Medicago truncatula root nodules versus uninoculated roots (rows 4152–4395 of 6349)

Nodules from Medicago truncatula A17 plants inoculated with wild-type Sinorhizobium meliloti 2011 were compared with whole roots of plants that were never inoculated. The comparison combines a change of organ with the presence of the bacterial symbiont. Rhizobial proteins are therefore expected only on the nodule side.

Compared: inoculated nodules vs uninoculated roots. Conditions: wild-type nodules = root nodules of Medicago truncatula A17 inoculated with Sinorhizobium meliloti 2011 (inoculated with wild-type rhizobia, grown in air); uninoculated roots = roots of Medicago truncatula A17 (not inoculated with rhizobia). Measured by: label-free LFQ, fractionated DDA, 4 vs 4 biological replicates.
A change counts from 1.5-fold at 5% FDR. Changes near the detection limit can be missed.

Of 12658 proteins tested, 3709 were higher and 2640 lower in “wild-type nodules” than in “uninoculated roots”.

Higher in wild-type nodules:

| Gene or accession | Accession | Description | Factor | Consistent replicates | q |
| --- | --- | --- | --- | --- | --- |
| A0A072U098 | A0A072U098 | Putative tripeptidyl-peptidase II | 2-fold | 4/4 | 0.0004 |
| A0A072UR36 | A0A072UR36 | Prephenate dehydrogenase | 2-fold | 4/4 | 0.0001 |
| 25488312 | A0A072V775 | Fip1 [V]-like protein | 2-fold | 4/4 | 0.002 |
| G7JR69 | G7JR69 | Putative mitochondrial brown fat uncoupling protein | 2-fold | 4/4 | 8e-05 |
| 11435052 | G7J2Q1 | Suppressor OF protein silencing protein | 2-fold | 4/4 | 0.0009 |
| 11406476 | G7JRI8 | RNA-binding (RRM/RBD/RNP motif) family protein | 2-fold | 4/4 | 0.003 |
| A0A072VI59 | A0A072VI59 | DNA-(apurinic or apyrimidinic site) lyase | 2-fold | 4/4 | 0.0002 |
| MTR_2g019090 | G7IP63 | RNA-binding KH domain protein | 2-fold | 4/4 | 0.001 |
| G7IHU0 | G7IHU0 | Aleurone layer morphogenesis protein | 2-fold | 4/4 | 0.0007 |
| 11431015 | G7JQ40 | Putative sugar phosphate transporter domain-containing protein | 2-fold | 2/2 | 0.003 |
| A0A072U904 | A0A072U904 | Double-stranded RNA-binding motif protein | 2-fold | 4/4 | 0.0002 |
| 25501732 | A0A072TT32 | Mannosyl-oligosaccharide glucosidase | 2-fold | 4/4 | 0.0001 |
| A0A072V9B4 | A0A072V9B4 | Ribosomal protein L1p/L10e family protein | 2-fold | 4/4 | 0.002 |
| 25486907 | A0A072VJA0 | Ent-kaurene synthase | 2-fold | 4/4 | 0.0002 |
| 25487017 | A0A072V8K4 | Topoisomerase II-associated protein PAT1, putative | 2-fold | 4/4 | 4e-05 |
| MTR_3g088625 | A0A072V116 | Histone-lysine N-methyltransferase ASHH2, putative | 2-fold | 4/4 | 0.004 |
| G7JSQ8 | G7JSQ8 | E3 ubiquitin-protein ligase synoviolin-like protein | 2-fold | 4/4 | 0.0005 |
| RBP2 | G7ID19 | RNA-binding protein 2 | 2-fold | 4/4 | 0.001 |
| G7JNJ5 | G7JNJ5 | RNA recognition motif | 2-fold | 4/4 | 0.0004 |
| G7I6D2 | G7I6D2 | Carbon catabolite repressor-like protein | 2-fold | 4/4 | 0.002 |
| A0A072VJB4 | A0A072VJB4 | Calcium-binding EF-hand protein | 2-fold | 4/4 | 0.0005 |
| 25485710 | A0A072VR57 | Putative transcription factor interactor and regulator CCHC(Zn) family | 2-fold | 4/4 | 0.0002 |
| 25499717 | A0A072U4C8 | L-allo-threonine aldolase-like protein | 2-fold | 4/4 | 8e-05 |
| 11437121 | G7KBG1 | Putative target SNARE coiled-coil domain-containing protein | 2-fold | 4/4 | 0.001 |
| A0A072UES1 | A0A072UES1 | Flavonol synthase/flavanone 3-hydroxylase | 2-fold | 4/4 | 0.0007 |
| 11421607 | G7IPL2 | 2-oxoglutarate/malate translocator | 2-fold | 4/4 | 4e-05 |
| A0A072UWF6 | A0A072UWF6 | Proton-dependent oligopeptide transport family protein | 2-fold | 4/4 | 0.001 |
| 11435669 | G7JA39 | Ubiquitinyl hydrolase 1 | 2-fold | 4/4 | 0.002 |
| 25502570 | A0A072TQV0 | Membrane lipoprotein lipid attachment site-like protein, putative | 2-fold | 4/4 | 0.03 |
| G7JFL7 | G7JFL7 | Uncharacterized protein | 2-fold | 4/4 | 0.0005 |
| 11429794 | G7L0R8 | Esterase/lipase/thioesterase-like protein | 2-fold | 4/4 | 0.0004 |
| 11416225 | G7IAS2 | MKI67 interacting nucleolar phosphoprotein | 2-fold | 4/4 | 0.0004 |
| 11436310 | A0A072V0B0 | Putative transcription factor WD40-like family | 2-fold | 4/4 | 0.0003 |
| G7IAE0 | G7IAE0 | Flap endonuclease 1 | 2-fold | 4/4 | 7e-05 |
| A0A072V1V0 | A0A072V1V0 | Nucleotide-sugar transporter | 2-fold | 4/4 | 0.0005 |
| G7JGW1 | G7JGW1 | Eukaryotic translation initiation factor 3 subunit | 2-fold | 4/4 | 0.003 |
| 25479540 | A0A072TKZ7 | Putative major facilitator, sugar transporter, major facilitator superfamily | 2-fold | 4/4 | 0.007 |
| A0A072TIL9 | A0A072TIL9 | Methyltransferase | 2-fold | 4/4 | 0.008 |
| MTR_2g461180 | A0A072V8Y3 | Octicosapeptide/phox/Bem1p domain kinase superfamily protein | 2-fold | 4/4 | 0.0001 |
| 11405157 | G7JZG8 | Putative mitochondrial carrier protein | 2-fold | 4/4 | 0.001 |
| 11438405 | G7LC83 | Ribonucleoside-diphosphate reductase | 2-fold | 4/4 | 4e-05 |
| A0A072VJ38 | A0A072VJ38 | Carotenoid isomerase | 2-fold | 4/4 | 7e-05 |
| 11418373 | G7J0A0 | Cytoplasmic membrane protein | 2-fold | 4/4 | 0.0008 |
| 11423547 | G7KMK4 | Octicosapeptide/phox/Bem1p family protein | 2-fold | 4/4 | 0.0007 |
| 11410978 | G7K5H7 | LRR receptor-like kinase | 2-fold | 4/4 | 0.01 |
| 25485186 | B7FGM2 | Lipid transfer protein | 2-fold | 4/4 | 0.04 |
| B7FH99 | B7FH99 | Putative transcription factor Hap3/NF-YB family | 2-fold | 3/3 | 0.02 |
| 11434558 | G7KH66 | Protein disulfide isomerase-like protein | 2-fold | 4/4 | 0.0007 |
| 11418715 | G7KEK9 | Glucose-1-phosphate adenylyltransferase | 2-fold | 4/4 | 0.002 |
| 11430803 | G7KVD0 | Putative transcription factor C3H family | 2-fold | 4/4 | 0.003 |
| 25497286 | A0A072UB63 | DnaJ-class molecular chaperone | 2-fold | 4/4 | 0.0009 |
| 25495282 | A0A072U5P0 | Transmembrane protein, putative | 2-fold | 4/4 | 0.0001 |
| MTR_8g107070 | G7LDC2 | RAB GTPase-like protein A2D | 2-fold | 4/4 | 0.007 |
| G7I766 | G7I766 | Phosphotransferase | 2-fold | 4/4 | 0.003 |
| 11426422 | G7I8Q9 | Ribosomal L22e family protein | 2-fold | 4/4 | 0.0003 |
| MTR_7g055873 | A0A072TYS5 | Transcriptional activator FHA1 | 2-fold | 4/4 | 0.0002 |
| 11426425 | G7JRG3 | Alpha/beta fold hydrolase | 2-fold | 4/4 | 0.004 |
| 11416146 | G7J4R9 | Putative dual-specificity kinase TKL-Pl-4 family | 2-fold | 4/4 | 0.0007 |
| A0A072U3G1 | A0A072U3G1 | Indole-3-acetic acid-amido synthetase | 2-fold | 4/4 | 4e-05 |
| 11430014 | G7IMH7 | Cytochrome C oxidase subunit 5b | 2-fold | 4/4 | 0.02 |
| 25499194 | A0A072UDH6 | ATP-dependent zinc metalloprotease FTSH protein | 2-fold | 4/4 | 5e-05 |
| G7JHR9 | G7JHR9 | DWNN domain, A CCHC-type zinc finger protein | 2-fold | 4/4 | 0.008 |
| 11406501 | G7KSA6 | Putative ribosome biogenesis protein BRX1 | 2-fold | 4/4 | 0.0003 |
| G7JBM5 | G7JBM5 | 1-deoxy-D-xylulose-5-phosphate synthase | 2-fold | 4/4 | 0.009 |
| 25484866 | A0A072VN21 | Glycosyltransferase family protein | 2-fold | 4/4 | 0.001 |
| 11406304 | G7K6D4 | Putative transcription factor C3H family | 2-fold | 4/4 | 0.001 |
| 11427762 | G7JWF9 | ATP/GTP-binding family protein, putative | 2-fold | 4/4 | 0.0004 |
| 11439216 | G7JRL6 | Biotin synthase | 2-fold | 4/4 | 0.0003 |
| 25501689 | I3SQN4 | 60S ribosomal protein L38A | 2-fold | 4/4 | 0.0001 |
| 11438953 | G7JBY7 | 2OG-Fe(II) oxygenase family protein | 2-fold | 3/3 | 0.02 |
| 11409569 | G7K9I9 | DEAD-box ATP-dependent RNA helicase | 2-fold | 4/4 | 0.006 |
| MTR_4g067140 | A0A072UWU4 | Transmembrane protein, putative | 2-fold | 4/4 | 0.02 |
| 25492653 | A0A072UWT7 | DRBM domain-containing protein | 2-fold | 4/4 | 0.0004 |
| A0A072UWK5 | A0A072UWK5 | Heterogeneous nuclear ribonucleoprotein 27C, putative | 2-fold | 4/4 | 0.0005 |
| 11425064 | G7IED4 | Mitochondrial Rho GTPase | 2-fold | 4/4 | 0.0007 |
| MTR_5g090340 | G7KD07 | Reticulon-like protein | 2-fold | 4/4 | 0.003 |
| 11430304 | G7L592 | Glycosyltransferase | 2-fold | 4/4 | 0.0005 |
| 11414560 | B7FMG6 | 60S ribosomal protein L13a-4 | 2-fold | 4/4 | 0.007 |
| 11431873 | G7L0Q1 | Lung seven transmembrane receptor family protein | 2-fold | 4/4 | 0.04 |
| G7LHQ5 | G7LHQ5 | ADP-ribosylation factor GTPase-activating protein AGD10 | 2-fold | 4/4 | 8e-05 |
| 11412416 | G7IHH7 | Protein phosphatase 1 regulatory subunit SDS22 | 2-fold | 4/4 | 0.0003 |

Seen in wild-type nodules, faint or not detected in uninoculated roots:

| Id | Description | Matched species | Replicates detected |
| --- | --- | --- | --- |
| phnL | Putative phosphonate uptake ABC transporter ATP-binding protein | Sinorhizobium meliloti | 4/4 |
| ID:35919055 | Transcriptional regulator,CAP/Crp family | Sinorhizobium meliloti | 4/4 |
| btuF | ABC transporter,periplasmic solute-binding protein | Sinorhizobium meliloti | 4/4 |
| ID:35968121 | hypothetical protein,inner membrane protein | Sinorhizobium meliloti | 4/4 |
| ID:35938280 | Hypothetical protein | Sinorhizobium meliloti | 4/4 |
| hemA | putative 5-aminolevulinic acid synthase (delta-aminolevulinate synthase) (delta-ALA synthetase) | Sinorhizobium meliloti | 4/4 |
| rkpJ | Capsule polysaccharide export protein | Sinorhizobium meliloti | 4/4 |
| 11438132 | Nodule-specific Glycine Rich Peptide | Medicago truncatula | 4/4 |
| nudL | Nudix hydrolase family protein | Sinorhizobium meliloti | 4/4 |
| ID:35967984 | Hypothetical protein | Sinorhizobium meliloti | 4/4 |
| 11416299 | Putative transcription factor WRKY family | Medicago truncatula | 4/4 |
| ID:35968926 | Diguanylate cyclase | Sinorhizobium meliloti | 4/4 |
| ID:35935068 | putative proline racemase | Sinorhizobium meliloti | 4/4 |
| ID:35967692 | Putative tRNA/rRNA methyltransferase | Sinorhizobium meliloti | 4/4 |
| ID:35966225 | putative FAD-linked oxidoreductase | Sinorhizobium meliloti | 4/4 |
| ID:35920498 | hypothetical protein | Sinorhizobium meliloti | 4/4 |
| ID:35973224 | putative signal peptide protein | Sinorhizobium meliloti | 4/4 |
| 11435455 | Eukaryotic aspartyl protease family protein | Medicago truncatula | 4/4 |
| ID:35935148 | Putative phosphatase domain of dihydroxyacetone kinase | Sinorhizobium meliloti | 4/4 |
| phaA1 | PH adaptation potassium efflux system transmembrane protein | Sinorhizobium meliloti | 4/4 |
| dgkA | Diacylglycerol kinase | Sinorhizobium meliloti | 4/4 |
| ID:35966530 | Hypothetical protein | Sinorhizobium meliloti | 4/4 |
| pmtA | Putative phospholipid N-methyltransferase | Sinorhizobium meliloti | 4/4 |
| ID:35968233 | Putative hydroxyacyl-CoA dehydrogenase | Sinorhizobium meliloti | 4/4 |
| ID:35973405 | Putative dextrin ABC sugar transporter,ATP-binding component | Sinorhizobium meliloti | 4/4 |
| ID:35966572 | hypothetical protein | Sinorhizobium meliloti | 4/4 |
| ID:35922059 | hypothetical protein | Sinorhizobium meliloti | 4/4 |
| ID:35936539 | Hypothetical protein,bleomycin resistance protein family | Sinorhizobium meliloti | 4/4 |
| ID:35967218 | hypothetical protein | Sinorhizobium meliloti | 4/4 |
| acrF | Putative acriflavin resistance protein | Sinorhizobium meliloti | 4/4 |
| ID:35966411 | Putative ferredoxin protein | Sinorhizobium meliloti | 4/4 |
| ID:35934704 | Putative transcriptional regulator | Sinorhizobium meliloti | 4/4 |
| ID:35966092 | hypothetical protein | Sinorhizobium meliloti | 4/4 |
| 25484307 | Transcriptional regulator superman protein | Medicago truncatula | 4/4 |
| ID:35938174 | hypothetical protein | Sinorhizobium meliloti | 4/4 |
| MTR_2g047080 | Nodule Cysteine-Rich (NCR) secreted peptide | Medicago truncatula | 4/4 |
| 25483883 | Putative transcription factor MYB family | Medicago truncatula | 4/4 |
| MTR_3g110430 | Transmembrane amino acid transporter family protein | Medicago truncatula | 4/4 |
| ID:35916979 | ABC transporter,periplasmic solute-binding protein | Sinorhizobium meliloti | 4/4 |
| glcF | putative glycolate oxidase iron-sulfur subunit | Sinorhizobium meliloti | 4/4 |
| btaB | S-adenosylmethionine : diacylgycerolhomoserine-N-methyltransferase | Sinorhizobium meliloti | 4/4 |
| ID:35936215 | Conserved hypothetical membrane-anchored protein | Sinorhizobium meliloti | 4/4 |
| ID:35934668 | hypothetical protein | Sinorhizobium meliloti | 4/4 |
| ID:35967169 | Hypothetical protein | Sinorhizobium meliloti | 4/4 |
| A0A072U4Z1 | Aldose 1-epimerase family protein | Medicago truncatula | 4/4 |
| cyaA | Adenylate cyclase 1 protein | Sinorhizobium meliloti | 4/4 |
| ligT | Putative 2-5 RNA ligase | Sinorhizobium meliloti | 4/4 |
| ID:35968641 | Putative glutamine synthetase | Sinorhizobium meliloti | 4/4 |
| ID:35937608 | hypothetical protein | Sinorhizobium meliloti | 4/4 |
| ID:35967438 | hypothetical protein | Sinorhizobium meliloti | 4/4 |
| ID:35920622 | Transcriptional regulator,LysR family | Sinorhizobium meliloti | 4/4 |
| ID:35968578 | Sterol desaturase family protein | Sinorhizobium meliloti | 4/4 |
| nadA | putative quinolinate synthetase A | Sinorhizobium meliloti | 4/4 |
| fur | Iron/manganese-dependent transcriptional regulator,repressor of the sitABCD operon in the presence of Mn(II) | Sinorhizobium meliloti | 4/4 |
| sorT | Sulfite oxidase | Sinorhizobium meliloti | 4/4 |
| eutA | Putative ectoine utilization protein | Sinorhizobium meliloti | 4/4 |
| MTR_1g010310 | Nodule Cysteine-Rich (NCR) secreted peptide | Medicago truncatula | 4/4 |
| MTR_6g055160 | Nodule Cysteine-Rich (NCR) secreted peptide | Medicago truncatula | 4/4 |
| 25486260 | Heavy-metal-associated domain protein | Medicago truncatula | 4/4 |
| ID:35922019 | decarboxylase | Sinorhizobium meliloti | 4/4 |
| ID:35969030 | Putative transcription regulator | Sinorhizobium meliloti | 4/4 |
| MTR_6g464010 | Nodule Cysteine-Rich (NCR) secreted peptide | Medicago truncatula | 4/4 |
| ID:35934762 | hypothetical protein | Sinorhizobium meliloti | 4/4 |
| radC | putative DNA repair protein | Sinorhizobium meliloti | 4/4 |
| soxG | Putative sarcosine oxidase gamma subunit | Sinorhizobium meliloti | 4/4 |
| lrp2 | putative leucine-responsive transcriptional regulator,AsnC family | Sinorhizobium meliloti | 4/4 |
| ID:35968874 | hypothetical protein | Sinorhizobium meliloti | 4/4 |
| ID:35968488 | Dihydropyrimidine dehydrogenase family protein | Sinorhizobium meliloti | 4/4 |
| 11422141 | Putative ribonuclease T(2) | Medicago truncatula | 4/4 |
| ID:35969127 | Sugar kinase | Sinorhizobium meliloti | 4/4 |
| ID:35966677 | hypothetical protein | Sinorhizobium meliloti | 4/4 |
| 25480425 | Pmr5/Cas1p GDSL/SGNH-like acyl-esterase family protein | Medicago truncatula | 4/4 |
| 25486766 | F-box protein | Medicago truncatula | 4/4 |
| ID:35969138 | hypothetical protein | Sinorhizobium meliloti | 4/4 |
| thuR | Transcriptional repressor,likely regulates trehalose transport and catabolism | Sinorhizobium meliloti | 4/4 |
| ID:35968779 | Hypothetical protein | Sinorhizobium meliloti | 4/4 |
| gtrA | Transcription regulator of matPQMAB operon,GntR family | Sinorhizobium meliloti | 4/4 |
| csaA | Putative chaperone protein | Sinorhizobium meliloti | 4/4 |
| hutU | Putative urocanate hydratase (urocanase) | Sinorhizobium meliloti | 4/4 |
| MTR_3g436830 | Nodule Cysteine-Rich (NCR) secreted peptide | Medicago truncatula | 4/4 |
| ID:35917175 | hypothetical protein | Sinorhizobium meliloti | 4/4 |

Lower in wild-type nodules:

| Gene or accession | Accession | Description | Factor | Consistent replicates | q |
| --- | --- | --- | --- | --- | --- |
| 11436410 | G7JX01 | Putative pyruvate decarboxylase | 2.1-fold | 4/4 | 0.006 |
| 11433292 | G7I4U4 | Plastid fibrillin | 2.1-fold | 4/4 | 0.0007 |
| 11412364 | G7KFJ0 | Tubby C 2 protein | 2.1-fold | 4/4 | 0.003 |
| 11406105 | G7LES1 | Glycosyltransferase | 2.1-fold | 4/4 | 0.0003 |
| 25499497 | A0A072UEM8 | Putative exodeoxyribonuclease I | 2.1-fold | 4/4 | 0.003 |
| G7LFG6 | G7LFG6 | Cellulose synthase | 2.1-fold | 2/2 | 0.01 |
| 25481755 | A0A072TCE5 | Rab GTPase-like protein G3A | 2.1-fold | 4/4 | 0.002 |
| 11429674 | G7K300 | (R)-specific enoyl-CoA hydratase | 2.1-fold | 3/3 | 0.03 |
| 11442908 | A2Q5A8 | Aldo/keto reductase | 2.1-fold | 4/4 | 2e-05 |
| G7JHL9 | G7JHL9 | LRR receptor-like kinase | 2.1-fold | 4/4 | 5e-05 |
| 25494997 | G7KF20 | Gamma-glutamylcyclotransferase family protein | 2.1-fold | 4/4 | 0.0007 |
| 25479533 | A0A072TK20 | Putative hexosyltransferase | 2.1-fold | 4/4 | 0.004 |
| 25500167 | B7FHB1 | Nuclear protein E3-3, putative | 2.1-fold | 4/4 | 0.006 |
| 11437910 | G7K0Y0 | Putative transcription regulator SWI/SNF-BAF60b family | 2.1-fold | 4/4 | 0.01 |
| LecRK7 | Q6UY59 | L-type lectin-domain receptor kinase IV.2-like protein | 2.1-fold | 4/4 | 0.004 |
| 11435568 | G7KU89 | LRR receptor-like kinase | 2.1-fold | 4/4 | 0.0004 |
| 25495479 | A0A072U748 | Transmembrane amino acid transporter family protein | 2.1-fold | 4/4 | 0.007 |
| 25486643 | A0A072V7Z5 | Putative tripeptidyl-peptidase II | 2.1-fold | 4/4 | 0.006 |
| A0A072UNI6 | A0A072UNI6 | SNI1-like protein | 2.1-fold | 4/4 | 0.004 |
| A0A072UM90 | A0A072UM90 | UDP-glucosyltransferase family protein | 2.1-fold | 2/2 | 0.005 |
| 25500213 | A0A072TLE6 | LRR receptor-like kinase | 2.1-fold | 4/4 | 4e-05 |
| 25483851 | A0A072VKA1 | GDSL-like lipase/acylhydrolase | 2.1-fold | 4/4 | 0.001 |
| 25493426 | A0A072UP30 | 6,7-dimethyl-8-ribityllumazine synthase | 2.1-fold | 4/4 | 0.02 |
| 11406382 | G7IXI4 | Callose synthase-like protein | 2.1-fold | 4/4 | 0.0001 |
| 25486097 | A0A072VF47 | Extracellular dermal glycoprotein | 2.1-fold | 4/4 | 0.007 |
| MTR_6g028090 | A0A072U907 | Beta-D-glucoside glucohydrolase | 2.1-fold | 4/4 | 0.0003 |
| 25493584 | A0A072UPI3 | Sucrose nonfermenting 1(SNF1)-related kinase | 2.1-fold | 4/4 | 8e-05 |
| 25490447 | A0A072UUU7 | Flavonoid hydroxylase | 2.1-fold | 4/4 | 0.005 |
| I3SKR8 | I3SKR8 | Pectin acetylesterase | 2.1-fold | 4/4 | 0.0002 |
| 25482640 | A0A072VFZ2 | 2OG-Fe(II) oxygenase family oxidoreductase | 2.1-fold | 4/4 | 0.0008 |
| A0A072UJ69 | A0A072UJ69 | MSP (Major sperm protein) domain protein | 2.1-fold | 4/4 | 0.004 |
| A0A072V8Z9 | A0A072V8Z9 | 2OG-Fe(II) oxygenase family oxidoreductase | 2.1-fold | 4/4 | 0.0004 |
| A0A072VQ01 | A0A072VQ01 | MEF2BNB-like protein | 2.1-fold | 4/4 | 0.0001 |
| 25490327 | A0A072V3E2 | RING-type E3 ubiquitin transferase | 2.1-fold | 4/4 | 4e-05 |
| G7IXR7 | G7IXR7 | Paramyosin | 2.1-fold | 4/4 | 5e-05 |
| G7JYQ8 | G7JYQ8 | Aconitate hydratase | 2.1-fold | 4/4 | 0.0002 |
| 25485057 | A0A072VPT5 | Short-chain dehydrogenase TIC 32 | 2.1-fold | 4/4 | 0.0001 |
| 25488009 | G7ZYW6 | 4-coumarate:CoA ligase-like protein | 2.1-fold | 4/4 | 7e-05 |
| 25489848 | I3T560 | Superoxide dismutase | 2.1-fold | 4/4 | 0.0004 |
| 25489546 | I3T405 | NHL domain protein | 2.1-fold | 4/4 | 0.002 |
| 11430065 | G7KFS5 | Benzyl alcohol O-benzoyltransferase | 2.1-fold | 3/3 | 0.02 |
| A0A072UNZ9 | A0A072UNZ9 | Epoxide hydrolase-like protein | 2.1-fold | 4/4 | 0.0001 |
| 11426086 | G7KU95 | LRR receptor-like kinase family protein | 2.1-fold | 4/4 | 0.0005 |
| 11421564 | B7FJ81 | Copper chaperone | 2.1-fold | 4/4 | 0.01 |
| MTR_2g078240 | A0A072VB19 | Calcium-binding EF-hand protein | 2.1-fold | 4/4 | 8e-05 |
| 25485023 | A0A072VNL1 | F-actin-capping protein subunit beta | 2.1-fold | 4/4 | 0.001 |
| 11431754 | A2Q320 | Epoxide hydrolase | 2.1-fold | 4/4 | 5e-05 |
| 25498770 | A0A072U1Y7 | Acyl-CoA dehydrogenase | 2.1-fold | 4/4 | 0.0002 |
| G8A1N0 | G8A1N0 | NAD-dependent protein deacylase | 2.1-fold | 4/4 | 0.0002 |
| 25487119 | A0A072VA30 | Calcium-dependent lipid-binding domain protein | 2.1-fold | 4/4 | 9e-05 |
| 11422286 | G7IE19 | 2-hydroxyisoflavanone dehydratase | 2.1-fold | 4/4 | 8e-05 |
| 11421938 | G7IWJ8 | DNA-damage-repair/toleration DRT100-like protein | 2.1-fold | 3/3 | 0.008 |
| 11408863 | G7ITY1 | Phenylpropenal double-bond reductase | 2.1-fold | 4/4 | 4e-05 |
| G7IK45 | G7IK45 | NAD(P)H:quinone oxidoreductase, type IV protein | 2.1-fold | 4/4 | 0.0002 |
| 11410873 | G7KD97 | DUF3133 family protein | 2.1-fold | 4/4 | 0.005 |
| 11427062 | G7KX96 | Alpha-mannosidase | 2-fold | 4/4 | 0.001 |
| SERK5 | E2IXG3 | Putative transferase, protein kinase RLK-Pelle-LRR-II family | 2-fold | 4/4 | 0.0007 |
| A0A072USQ3 | A0A072USQ3 | U-box kinase family protein | 2-fold | 4/4 | 0.0005 |
| 11406189 | G7IH09 | 2OG-Fe(II) oxygenase family oxidoreductase | 2-fold | 4/4 | 0.002 |
| 11413394 | G7IH64 | Epidermis-specific secreted EP1-like glycoprotein | 2-fold | 4/4 | 0.005 |
| A0A072V1Y6 | A0A072V1Y6 | NAD-dependent epimerase/dehydratase family protein | 2-fold | 4/4 | 0.0006 |
| A0A072VCX1 | A0A072VCX1 | GTP-binding protein Obg/CgtA protein | 2-fold | 4/4 | 0.009 |
| MTR_2g034040 | G7IFW3 | Phytochrome protein B | 2-fold | 4/4 | 5e-05 |
| A0A072U4B1 | A0A072U4B1 | Putative tetratricopeptide-like helical domain-containing protein | 2-fold | 3/3 | 0.008 |
| G7JPW9 | G7JPW9 | SPFH/band 7/PHB domain membrane-associated family protein | 2-fold | 4/4 | 0.001 |
| A0A072VLQ3 | A0A072VLQ3 | Hyoscyamine 6-dioxygenase-like protein | 2-fold | 4/4 | 0.0004 |
| B7FHL7 | B7FHL7 | Aldo/keto reductase family oxidoreductase | 2-fold | 4/4 | 0.0001 |
| 25485462 | G8A288 | Putative Rad60/SUMO-like domain-containing protein | 2-fold | 4/4 | 0.03 |
| MTR_6g084910 | A0A072UD98 | Cytochrome P450 family protein | 2-fold | 3/3 | 0.02 |
| 25493095 | A0A072UPN7 | Cytochrome P450 family protein | 2-fold | 4/4 | 0.0005 |
| A0A072VQE0 | A0A072VQE0 | Uncharacterized protein | 2-fold | 4/4 | 0.0009 |
| G7KPA0 | G7KPA0 | Chloride channel ClC1 protein | 2-fold | 4/4 | 0.001 |
| A0A072UAN3 | A0A072UAN3 | Putative citrate transporter-like domain-containing protein | 2-fold | 4/4 | 0.009 |
| MTR_5g049240 | A0A072UET0 | LAG1 longevity assurance-like protein | 2-fold | 4/4 | 0.004 |
| 25485014 | A0A072VNJ9 | Oxidoreductase family, NAD-binding rossmann fold protein | 2-fold | 4/4 | 0.001 |
| 11422744 | A8TVQ0 | Beta-glucosidase G1 | 2-fold | 4/4 | 0.001 |
| 11438183 | G7JGL5 | Adenylate cyclase | 2-fold | 4/4 | 0.0007 |
| G7KFF7 | G7KFF7 | Serine/Threonine kinase family protein | 2-fold | 4/4 | 7e-05 |
| G7LDY1 | G7LDY1 | Putative major facilitator, sugar transporter, major facilitator superfamily | 2-fold | 4/4 | 0.003 |
| 11446098 | G7KWT9 | Enoyl-CoA hydratase/isomerase family protein | 2-fold | 4/4 | 0.0004 |
| 25499483 | A0A072U3D4 | Receptor-kinase-like protein | 2-fold | 4/4 | 0.0003 |
| G7K3N3 | G7K3N3 | Lactoylglutathione lyase/glyoxalase I family protein | 2-fold | 4/4 | 0.02 |